## myo-3 (Myosin-3), Caenorhabditis elegans

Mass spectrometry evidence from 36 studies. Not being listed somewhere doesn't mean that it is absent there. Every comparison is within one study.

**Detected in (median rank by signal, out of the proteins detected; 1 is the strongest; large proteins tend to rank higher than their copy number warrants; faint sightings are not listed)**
young adult [#14 of 3000 (4 studies, 9 to 20)]
whole animal [#91 of 4300 (5 studies, 12 to 200)]
whole body (Caenorhabditis elegans with Salmonella enterica) [#35 of 320 (1 study)]
L4 larva [#150 of 3800 (2 studies, 38 to 260)]
dauer larva [#150 of 3100 (1 study)]
larva [#190 of 3300 (1 study)]
whole body [#270 of 4700 (9 studies, middle half 240 to 420)]
whole organism [#290 of 3800 (7 studies, 14 to 450)]
adult worm [#260 of 2100 (1 study)]
gravid adult [#380 of 3400 (1 study)]
whole worm [#340 of 1400 (1 study)]
embryo [#1100 of 1900 (1 study)]
gonad [#1500 of 2700 (1 study)]

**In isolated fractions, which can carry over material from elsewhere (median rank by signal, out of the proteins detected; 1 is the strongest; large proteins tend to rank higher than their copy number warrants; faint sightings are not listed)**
larva, soluble fraction [#12 of 790 (1 study)]
whole animal, insoluble fraction [#200 of 3900 (1 study)]
whole animal, polysomes [#340 of 2900 (1 study)]
L4 larva, mitochondria [#680 of 5900 (1 study)]

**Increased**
mobility class C vs mobility class B, in single whole aged Caenorhabditis elegans worms: 1.5× (n=10)
added Sip1 vs no added chaperone, in insoluble fraction of lysate from non-synchronized hsp-17 deletion Caenorhabditis elegans heated at 37 °C: 1.5× (n=4)
metformin (100 mM) vs untreated, in wild-type worms, in whole wild-type Caenorhabditis elegans worms grown on E. coli: 1.6× (n=3)

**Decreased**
adult day 10 vs adult day 1, in single whole adult Caenorhabditis elegans worms: 1.7× (n=10)
added Sip1 vs no added chaperone, in soluble fraction of lysate from non-synchronized hsp-17 deletion Caenorhabditis elegans heated at 37 °C: 1.7× (n=4)

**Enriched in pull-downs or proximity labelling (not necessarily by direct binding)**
TurboID::PRG-1 pull-down vs TurboID::PIE-1 3'UTR control, in TurboID proximity-labelling pull-downs from adult Caenorhabditis elegans: 4.5× (n=3)
UNC-45-miniTurbo proximity labelling vs UNC-45-FLAG negative control, in streptavidin pull-downs from young adult Caenorhabditis elegans with transgenes expressed in body wall muscle: 3.6× (n=5)
UNC-45-miniTurbo proximity labelling vs muscle cytosolic TurboID, in streptavidin pull-downs from young adult Caenorhabditis elegans with transgenes expressed in body wall muscle: 3× (n=5)

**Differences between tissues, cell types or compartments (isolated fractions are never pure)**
gonad vs intestine, tissue pooled from five worms, in Caenorhabditis elegans: quantified only in gonad, 5 worms (n=4)

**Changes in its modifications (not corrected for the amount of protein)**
K1819 ubiquitination (diGly remnant on lysine) (P12844): rpn-6 RNAi vs empty-vector RNAi, in whole day-5 adult Caenorhabditis elegans worms: 2.1× lower (n=3)